== glutamyl-tRNA(Gln) amidotransferase subunit D (gatD) in Haloferax volcanii ==

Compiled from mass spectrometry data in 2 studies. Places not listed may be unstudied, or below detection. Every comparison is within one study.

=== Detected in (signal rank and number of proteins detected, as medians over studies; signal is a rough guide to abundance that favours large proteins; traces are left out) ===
* cultured cells  #320 of 2200 (1 study)

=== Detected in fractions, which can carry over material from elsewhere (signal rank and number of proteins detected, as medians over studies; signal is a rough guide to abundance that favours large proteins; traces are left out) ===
* cultured cells, soluble fraction  #350 of 2200 (1 study)
* cultured cells, membranes  #660 of 2200 (1 study)